Proteins labelled near ROP6 versus a free TurboID-YFP control in mock-treated Arabidopsis thaliana seedlings (1 to 256 of 513)

ROP6 is a plasma-membrane Rho-type small GTPase in Arabidopsis that relays signals, including auxin, to the cytoskeleton and membrane trafficking. Seedlings expressing the biotin ligase TurboID fused to a fluorescent protein and ROP6 were compared with seedlings expressing TurboID fused to YFP alone, both given a mock treatment. TurboID biotinylates proteins within a few nanometres, and biotinylated proteins were recovered on streptavidin, so proteins richer with the ROP6 fusion are candidate neighbours of ROP6 rather than proof of direct binding.

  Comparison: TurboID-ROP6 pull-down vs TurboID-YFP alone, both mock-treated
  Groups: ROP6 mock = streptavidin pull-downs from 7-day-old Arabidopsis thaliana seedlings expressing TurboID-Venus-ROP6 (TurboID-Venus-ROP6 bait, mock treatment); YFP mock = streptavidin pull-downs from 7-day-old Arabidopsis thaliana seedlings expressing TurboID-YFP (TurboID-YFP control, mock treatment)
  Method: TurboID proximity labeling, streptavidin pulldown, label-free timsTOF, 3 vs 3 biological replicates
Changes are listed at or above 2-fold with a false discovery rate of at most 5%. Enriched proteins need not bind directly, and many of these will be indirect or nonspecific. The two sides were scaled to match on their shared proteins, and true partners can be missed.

Of 2499 proteins compared, 513 were enriched.

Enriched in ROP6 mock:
Gene name	Accession	Description	Factor	Replicates agreeing
BCA1	P27140	Beta carbonic anhydrase 1, chloroplastic	80×	3/3
PIRL4	Q9SVW8	Plant intracellular Ras-group-related LRR protein 4	31×	2/2
CPN60	P29197	Chaperonin CPN60, mitochondrial	30×	3/3
CBC2	Q9FGB1	Serine/threonine-protein kinase 52	29×	3/3
SUVH3	Q9C5P4	Histone-lysine N-methyltransferase, H3 lysine-9 specific SUVH3	28×	2/2
SPS1	Q94BT0	Sucrose-phosphate synthase 1	22×	3/3
PERK1	Q9LV48	Proline-rich receptor-like protein kinase PERK1	19×	3/3
SYP132	Q8VZU2	Syntaxin-132	19×	3/3
At5g55125	AT5G55125	Ribosomal protein L31	18×	3/3
FPP4	Q0WSY2	Filament-like plant protein 4	18×	3/3
SOK3	Q8GYT8	Protein SOSEKI 3	18×	3/3
SYT5	Q8L706	Synaptotagmin-5	17×	3/3
At4g23670	AT4G23670	Bet v I/Major latex protein domain-containing protein	15×	3/3
SDH7A	Q9C5E8	Succinate dehydrogenase subunit 7A, mitochondrial	14×	3/3
PRS4	Q680A5	Ribose-phosphate pyrophosphokinase 4	14×	3/3
PTI11	Q8H1G6	PTI1-like tyrosine-protein kinase 1	14×	3/3
At4g24700	AT4G24700	Uncharacterized protein At4g24700	13×	3/3
ACA8	Q9LF79	Calcium-transporting ATPase 8, plasma membrane-type	13×	3/3
PNC2	Q8VZS0	Peroxisomal adenine nucleotide carrier 2	13×	3/3
At1g63010	Q2V4F9	SPX domain-containing membrane protein At1g63010	13×	3/3
RPL35C	Q9M3D2	Large ribosomal subunit protein uL29x	11×	3/3
LRR-RLK	C0LGN2	Probable leucine-rich repeat receptor-like serine/threonine-protein kinase At3g14840	11×	3/3
ANN4	Q9ZVJ6	Annexin D4	11×	3/3
CHLM	Q9SW18	Magnesium protoporphyrin IX methyltransferase, chloroplastic	10×	3/3
APS4	Q9S7D8	ATP sulfurylase 4, chloroplastic	9.7×	2/2
SR34	O22315	Serine/arginine-rich-splicing factor SR34	9.5×	2/2
RPS14B	Q9CAX6	Small ribosomal subunit protein uS11y	9.3×	3/3
STP1	P23586	Sugar transport protein 1	9.2×	3/3
Sec.	AT1G29310.1		9.2×	2/2
MCCA	Q42523	Methylcrotonoyl-CoA carboxylase subunit alpha, mitochondrial	9×	3/3
EDR2	F4JSE7	Protein ENHANCED DISEASE RESISTANCE 2	8.9×	3/3
AHA11	Q9LV11	ATPase 11, plasma membrane-type	8.8×	3/3
PAL1	P35510	Phenylalanine ammonia-lyase 1	8.7×	3/3
At1g10140	AT1G10140	At1g10140	8.6×	3/3
PUR3	P52422	Phosphoribosylglycinamide formyltransferase, chloroplastic	8.4×	3/3
BHP	Q93Z30	Serine/threonine-protein kinase 12	8.2×	3/3
At2g34357	AT2G34357	ARM repeat superfamily protein	8.1×	3/3
GDH2	Q38946	Glutamate dehydrogenase 2	8×	3/3
AHA5	Q9SJB3	ATPase 5, plasma membrane-type	8×	3/3
THO2	F4IAT2	THO complex subunit 2	8×	3/3
HON4	AT3G18035.1		7.7×	3/3
PMI2	Q9C9N6	Protein PLASTID MOVEMENT IMPAIRED 2	7.5×	3/3
MO1	O81815	Monooxygenase 1	7.5×	3/3
CIPK24	Q9LDI3	CBL-interacting serine/threonine-protein kinase 24	7.5×	3/3
At1g06760	P26568	Histone H1.1	7.4×	3/3
BADC1	AT3G56130	biotin/lipoyl attachment domain containing 1, BCCP-Like Protein 3	7.2×	3/3
MCCB	Q9LDD8	Methylcrotonoyl-CoA carboxylase beta chain, mitochondrial	7.1×	3/3
At1g47278	AT1G47278	IMS import disulfide relay-system CHCH-CHCH-like Cx9C domain-containing protein	7.1×	3/3
OFUT35	Q94BY4	O-fucosyltransferase 35	7×	3/3
RPL35A	Q9SF53	Large ribosomal subunit protein uL29z	7×	3/3
At1g08580	AT1G08580	(thale cress) hypothetical protein	7×	3/3
RPL38A	O22860	Large ribosomal subunit protein eL38z/eL38y	6.8×	3/3
AAE5	Q9FFE6	Probable acyl-activating enzyme 5, peroxisomal	6.8×	3/3
At4g15620	O23413	CASP-like protein 1E2	6.7×	3/3
ICR4	Q9M9F9	Interactor of constitutive active ROPs 4	6.7×	3/3
ABCG36	Q9XIE2	ABC transporter G family member 36	6.6×	3/3
ATX1	Q94BT9	Copper transport protein ATX1	6.6×	3/3
At1g52740	Q9C944	Probable histone H2A variant 3	6.5×	3/3
At3g13910	AT3G13910	Uncharacterized protein	6.5×	3/3
HLP	Q93Z17	Large ribosomal subunit protein uL14mz	6.5×	3/3
PGD3	Q9FFR3	6-phosphogluconate dehydrogenase, decarboxylating 3, chloroplastic	6.5×	3/3
PEX11A	Q9FZF1	Peroxisomal membrane protein 11A	6.3×	2/2
GSA1	P42799	Glutamate-1-semialdehyde 2,1-aminomutase 1, chloroplastic	6.3×	3/3
At4g15930	AT4G15930	Dynein light chain	6.3×	3/3
VDAC4	Q9FKM2	Mitochondrial outer membrane protein porin 4	6.2×	3/3
RHM1	Q9SYM5	Trifunctional UDP-glucose 4,6-dehydratase/UDP-4-keto-6-deoxy-D-glucose 3,5-epimerase/UDP-4-keto-L-rhamnose-reductase RHM1	6.2×	3/3
EBP2	Q9LUJ5	Probable rRNA-processing protein EBP2 homolog	6.2×	3/3
PHOT1	O48963	Phototropin-1	6.1×	3/3
MURE	F4I3P9	UDP-N-acetylmuramoyl-L-alanyl-D-glutamate--2,6-diaminopimelate ligase MurE homolog, chloroplastic	6.1×	3/3
STY13	Q9ZQ31	Serine/threonine-protein kinase STY13	6.1×	3/3
MED13	F4I096	Mediator of RNA polymerase II transcription subunit 13	6.1×	2/2
ARAC3	Q38912	Rac-like GTP-binding protein ARAC3	6×	3/3
GSTF9	O80852	Glutathione S-transferase F9	6×	3/3
CC1	AT2G16940	CC1- LIKE SPLICING FACTOR	6×	3/3
At1g09870	AT1G09870	Multiple inositol polyphosphate phosphatase 1	6×	3/3
TOZ	Q9LFE2	Protein TORMOZ EMBRYO DEFECTIVE	5.9×	2/2
At5g20600	AT5G20600	AT5g20600/F7C8_190	5.8×	3/3
PATL1	Q56WK6	Patellin-1	5.8×	3/3
At5g09770	AT5G09770	At5g09770	5.8×	3/3
TPS7	Q9LMI0	Probable alpha,alpha-trehalose-phosphate synthase [UDP-forming] 7	5.8×	3/3
BLP1	AT1G52670	biotin/lipoyl attachment domain containing 2, BCCP-Like Protein 1	5.6×	3/3
B'ETA	Q9LU89	Serine/threonine protein phosphatase 2A 59 kDa regulatory subunit B' eta isoform	5.5×	3/3
At5g24490	AT5G24490	30S ribosomal protein	5.5×	3/3
PSI1	Q9XID5	Protein PSK SIMULATOR 1	5.5×	3/3
CPK9	Q38868	Calcium-dependent protein kinase 9	5.5×	3/3
PMP22	Q9ZS51	Peroxisomal membrane protein PMP22	5.5×	3/3
At3g03100	Q9M9M9	Probable NADH dehydrogenase [ubiquinone] 1 alpha subcomplex subunit 12	5.5×	3/3
SUC2	Q39231	Sucrose transport protein SUC2	5.4×	3/3
At1g65010	F4I8B9	Putative WEB family protein At1g65010, chloroplastic	5.4×	3/3
CAC2	O04983	Biotin carboxylase, chloroplastic	5.3×	3/3
SPK1	Q8SAB7	Guanine nucleotide exchange factor SPIKE 1	5.3×	3/3
PURU1	Q93YQ3	Formyltetrahydrofolate deformylase 1, mitochondrial	5.3×	3/3
At4g23680	AT4G23680	Bet v I/Major latex protein domain-containing protein	5.2×	3/3
FPP6	Q9C698	Filament-like plant protein 6	5.2×	3/3
QCR7-1	Q9SUU5	Cytochrome b-c1 complex subunit 7-1, mitochondrial	5.2×	3/3
ELF5	Q9LV14	Protein EARLY FLOWERING 5	5.2×	3/3
TRN1	Q8H0U4	Transportin-1	5.1×	3/3
SRP19	Q943Z6	Signal recognition particle 19 kDa protein	5.1×	3/3
At2g18360	AT2G18360	Alpha/beta-Hydrolases superfamily protein	5.1×	3/3
At4g15630	Q8L8Z1	CASP-like protein 1E1	5.1×	3/3
DHS2	Q00218	Phospho-2-dehydro-3-deoxyheptonate aldolase 2, chloroplastic	5.1×	3/3
NET1D	F4HZB5	Protein NETWORKED 1D	5×	3/3
PAP7	Q8S341	Purple acid phosphatase 7	5×	3/3
SYT1	Q9SKR2	Synaptotagmin-1	5×	3/3
TOM7-1	Q9ASY8	Mitochondrial import receptor subunit TOM7-1	5×	3/3
ZDS1	Q38893	Zeta-carotene desaturase, chloroplastic/chromoplastic	4.8×	3/3
At2g25430	Q8LF20	Putative clathrin assembly protein At2g25430	4.8×	3/3
AHA2	P19456	ATPase 2, plasma membrane-type	4.8×	3/3
CYP83B1	O65782	Cytochrome P450 83B1	4.8×	3/3
emb1129	AT1G49400.1	embryo defective 1129	4.8×	3/3
At1g02890	AT1G02890	AAA+ ATPase domain-containing protein	4.7×	3/3
At3g06320	AT3G06320	50S ribosomal protein L33, chloroplastic	4.7×	3/3
CJD1	Q93WG3	Protein CHLOROPLAST J-LIKE DOMAIN 1, chloroplastic	4.7×	3/3
CHMP1A	Q8LE58	ESCRT-related protein CHMP1A	4.6×	3/3
At5g11560	AT5G11560	ER membrane protein complex subunit 1	4.6×	3/3
CIPK8	Q9STV4	CBL-interacting serine/threonine-protein kinase 8	4.6×	3/3
LPD1	Q9M5K3	Dihydrolipoyl dehydrogenase 1, mitochondrial	4.5×	3/3
PUMP1	O81845	Mitochondrial uncoupling protein 1	4.5×	3/3
At3g61260	Q9M2D8	Uncharacterized protein At3g61260	4.5×	3/3
At1g77840	Q9S825	Probable eukaryotic translation initiation factor 5-2	4.4×	3/3
RPL31A	Q9SLL7	Large ribosomal subunit protein eL31z	4.4×	3/3
At5g60030	AT5G60030	Uncharacterized protein	4.4×	3/3
RPS11C	P42733	Small ribosomal subunit protein uS17x	4.4×	3/3
At1g30070	AT1G30070	Calcyclin-binding protein	4.4×	3/3
At2g31410	AT2G31410	Coiled-coil domain-containing protein 86	4.4×	3/3
YKT61	Q9ZRD6	VAMP-like protein YKT61	4.4×	3/3
OFUT29	Q8LPF8	O-fucosyltransferase 29	4.3×	3/3
At1g51060	Q9C681	Probable histone H2A.1	4.3×	3/3

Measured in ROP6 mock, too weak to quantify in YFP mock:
Gene name	Accession	Protein name	Replicates detected
RPS30A	P49689	Small ribosomal subunit protein eS30z/eS30y/eS30x	3/3
At1g11330	Q9SXB8	G-type lectin S-receptor-like serine/threonine-protein kinase At1g11330	3/3
At3g13860	Q93ZM7	Chaperonin CPN60-like 2, mitochondrial	3/3
SUC1	Q39232	Sucrose transport protein SUC1	3/3
At5g64850	AT5G64850	(thale cress) hypothetical protein	3/3
At3g63260	AT3G63260	non-specific serine/threonine protein kinase	3/3
HPCA1	Q8GZ99	Leucine-rich repeat receptor protein kinase HPCA1	3/3
FER	Q9SCZ4	Receptor-like protein kinase FERONIA	3/3
PHOS32	Q8VYN9	Universal stress protein PHOS32	3/3
At1g16860	Q9FZ45	Uncharacterized membrane protein At1g16860	3/3
At5g09960	AT5G09960	(thale cress) hypothetical protein	3/3
ABCG35	Q7PC86	ABC transporter G family member 35	3/3
THA1	Q8RXU4	Low-specificity L-threonine aldolase 1	3/3
HIPP25	O49613	Heavy metal-associated isoprenylated plant protein 25	3/3
PBL16	Q9FM85	Probable serine/threonine-protein kinase PBL16	3/3
At2g10940	AT2G10940	At2g10940/F15K19.1	3/3
M3KE1	Q9LJD8	MAP3K epsilon protein kinase 1	3/3
At3g48200	AT3G48200	Transmembrane protein	3/3
At3g22845	Q9LIL4	Transmembrane emp24 domain-containing protein p24beta3	3/3
At3g52470	AT3G52470	(thale cress) hypothetical protein	3/3
CDC73	Q9LJ87	Protein CDC73 homolog	3/3
At5g66470	Q8VZ74	GTPase ERA-like, chloroplastic	3/3
At5g63410	AT5G63410	Protein kinase domain-containing protein	3/3
ZHD9	Q9LHF0	Zinc-finger homeodomain protein 9	3/3
At5g01750	Q9LZX1	Protein LURP-one-related 15	3/3
CRK1	O80673	CDPK-related kinase 1	3/3
At4g14200	AT4G14200	Uncharacterized protein At4g14200	3/3
AP17	Q84WL9	AP-2 complex subunit sigma	3/3
RIN4	Q8GYN5	RPM1-interacting protein 4	3/3
RPS25D	Q8GYL5	Small ribosomal subunit protein eS25x	3/3
SCAMP4	Q9C6X2	Secretory carrier-associated membrane protein 4	3/3
CST	P27450	Probable serine/threonine-protein kinase CST	3/3
LPAT1	Q8GXU8	1-acyl-sn-glycerol-3-phosphate acyltransferase LPAT1, chloroplastic	3/3
RHD3	P93042	Protein ROOT HAIR DEFECTIVE 3	3/3
PIN3	Q9S7Z8	Auxin efflux carrier component 3	3/3
APX3	Q42564	L-ascorbate peroxidase 3	3/3
PIN7	Q940Y5	Auxin efflux carrier component 7	3/3
At3g63540	P82658	Thylakoid lumenal 19 kDa protein, chloroplastic	3/3
CML20	O82659	Probable calcium-binding protein CML20	3/3
RLK902	Q9LVI6	Probable inactive receptor kinase RLK902	3/3
At2g35605	AT2G35605	(thale cress) hypothetical protein	3/3
At1g23130	AT1G23130	At1g23130/T26J12_10	3/3
At1g53430	C0LGG8	Probable LRR receptor-like serine/threonine-protein kinase At1g53430	3/3
PXG4	Q9CAB7	Probable peroxygenase 4	3/3
CBC1	Q9SSA4	Serine/threonine-protein kinase 54	3/3
At3g59110	AT3G59110	non-specific serine/threonine protein kinase	3/3
RBB1	AT5G40450	Regulator of bulb biogenesis1	3/3
XBAT35	Q4FE47	Putative E3 ubiquitin-protein ligase XBAT35	3/3
ICR1	Q8LE98	Interactor of constitutive active ROPs 1	3/3
PBL27	Q1PDV6	Serine/threonine-protein kinase PBL27	3/3
UBA2A	Q9LES2	UBP1-associated protein 2A	3/3
PFK7	Q9C5J7	ATP-dependent 6-phosphofructokinase 7	3/3
At5g45950	Q9FJ41	GDSL esterase/lipase At5g45950	3/3
At2g16930	AT2G16930	50S ribosomal protein L27	3/3
At5g64650	AT5G64650	50S ribosomal protein L17	3/3
UPF1	Q9FJR0	Regulator of nonsense transcripts 1 homolog	3/3
RIPK	Q9ZUF4	Serine/threonine-protein kinase RIPK	3/3
At4g40050	AT4G40050	Signal transducer, putative (DUF3550/UPF0682)	3/3
RPL24C	O22165	Probable ribosome biogenesis protein RLP24	3/3
BGAL5	Q9MAJ7	Beta-galactosidase 5	3/3
PIP1-3	Q08733	Aquaporin PIP1-3	3/3
HTR2	P59226	Histone H3.1	3/3
PSAO	Q949Q5	Photosystem I subunit O	3/3
MLP329	Q9ZVF2	MLP-like protein 329	3/3
FRO2	P92949	Ferric reduction oxidase 2	3/3
At5g57000	AT5G57000	Uncharacterized protein At5g57000	3/3
HMG1	P14891	3-hydroxy-3-methylglutaryl-coenzyme A reductase 1	3/3
PHB1	O49460	Prohibitin-1, mitochondrial	3/3
HO2	O48722	Probable inactive heme oxygenase 2, chloroplastic	3/3
MSL5	Q9LH74	Mechanosensitive ion channel protein 5	3/3
STR15	Q38853	Rhodanese-like domain-containing protein 15, chloroplastic	3/3
At3g05230	Q9MA96	Signal peptidase complex subunit 3A	3/3
At5g66720	Q9LVQ8	Probable protein phosphatase 2C 80	3/3
At1g71070	AT1G71070	At1g71070/F23N20_6	3/3
PURU2	F4JP46	Formyltetrahydrofolate deformylase 2, mitochondrial	3/3
NOC4	F4IMH3	Protein NUCLEOLAR COMPLEX ASSOCIATED 4	3/3
At5g16590	Q9FMD7	Probable inactive receptor kinase At5g16590	3/3
At3g12860	AT3G12860	Nucleolar protein 56	3/3
RPN9A	Q8RWF0	26S proteasome non-ATPase regulatory subunit 13 homolog A	3/3
PIP1.4	Q39196	Probable aquaporin PIP1-4	3/3
NPSN13	Q9LRP1	Novel plant SNARE 13	3/3
CPK13	Q8W4I7	Calcium-dependent protein kinase 13	3/3
CIB22	Q945M1	NADH dehydrogenase [ubiquinone] 1 beta subcomplex subunit 9	3/3
ABCB29	Q9LZB8	ABC transporter B family member 29, chloroplastic	3/3
CEP3	Q9STL5	KDEL-tailed cysteine endopeptidase CEP3	3/3
At4g00090	AT4G00090	AT4g00090/F6N15_8	3/3
ACO3	Q9SIB9	Aconitate hydratase 3, mitochondrial	3/3
At3g19850	Q9LT24	BTB/POZ domain-containing protein At3g19850	3/3
ACAM-2	AT2G27030.1	calmodulin 5	3/3
PIP5K9	Q8L850	Phosphatidylinositol 4-phosphate 5-kinase 9	3/3
SCAMP3	Q9M5P2	Secretory carrier-associated membrane protein 3	3/3
RPS10C	Q9LTF2	Small ribosomal subunit protein eS10x	3/3
SURF1	Q9SE51	Surfeit locus protein 1	3/3
THO5B	F4K4J0	THO complex subunit 5B	3/3
HSK	Q8L7R2	Homoserine kinase	3/3
CNGC1	O65717	Cyclic nucleotide-gated ion channel 1	3/3
EMB1796	Q9M3A8	Pentatricopeptide repeat-containing protein At3g49240, mitochondrial	3/3
XTH24	P24806	Xyloglucan endotransglucosylase/hydrolase protein 24	3/3
At3g04950	AT3G04950	SEC-C motif protein	3/3
PTI13	B9DFG5	PTI1-like tyrosine-protein kinase 3	3/3
WDR5B	Q9SY00	COMPASS-like H3K4 histone methylase component WDR5B	3/3
At1g52320	AT1G52320	Kinesin-like protein	3/3
SNAP33	Q9S7P9	SNAP25 homologous protein SNAP33	3/3
WAKL14	Q8RY67	Wall-associated receptor kinase-like 14	3/3
At2g20940	AT2G20940	DUF1279 domain-containing protein	3/3
VIP3	Q9SZQ5	WD repeat-containing protein VIP3	3/3
At3g58690	AT3G58690	Protein kinase superfamily protein	3/3
KIN11	P92958	SNF1-related protein kinase catalytic subunit alpha KIN11	3/3
At1g09440	AT1G09440	non-specific serine/threonine protein kinase	3/3
At3g46630	AT3G46630	Uncharacterized protein	3/3
FH6	Q9FJX6	Formin-like protein 6	3/3
At3g62400	Q9LZQ0	Cytochrome c oxidase subunit 5C-2	3/3
FKBP17-2	Q9LDY5	Peptidyl-prolyl cis-trans isomerase FKBP17-2, chloroplastic	3/3
PUX10	Q9M0N1	Plant UBX domain-containing protein 10	3/3
PCRK2	Q9LZF8	Serine/threonine-protein kinase PCRK2	3/3
At5g06590	AT5G06590	Uncharacterized protein	3/3
ASB1	Q42565	Anthranilate synthase beta subunit 1, chloroplastic	3/3
THAL	Q8L3P4	Protein THALLO	3/3
ROS3	Q9FGT1	Protein REPRESSOR OF SILENCING 3	3/3
LRK10L-1.1	Q9C6K9	LEAF RUST 10 DISEASE-RESISTANCE LOCUS RECEPTOR-LIKE PROTEIN KINASE-like 1.1	3/3
At1g12850	AT1G12850	At1g12850/F13K23_8	3/3
At5g64460	Q9FGF0	Phosphoglycerate mutase-like protein 1	3/3
At2g24990	AT2G24990	Serine/threonine-protein kinase RIO1	3/3
SCL33	Q9SEU4	Serine/arginine-rich SC35-like splicing factor SCL33	3/3
At3g26700	AT3G26700	non-specific serine/threonine protein kinase	3/3
CYP72A11	Q9LUC9	Cytochrome P450 72A11	3/3
CYP706A1	AT4G22690	cytochrome P450, family 706, subfamily A, polypeptide 1	3/3
At1g80640	Q0V7T5	Probable receptor-like protein kinase At1g80640	3/3

Many enriched proteins sit at the plasma membrane: the receptor kinases FERONIA and PERK1, the syntaxin SYP132, the calcium pump ACA8, SOSEKI 3 and ICR1, a known effector of active ROPs. Some strongly enriched hits, such as chloroplast carbonic anhydrase BCA1 and mitochondrial CPN60, have no obvious link to ROP6 and may reflect nonspecific capture.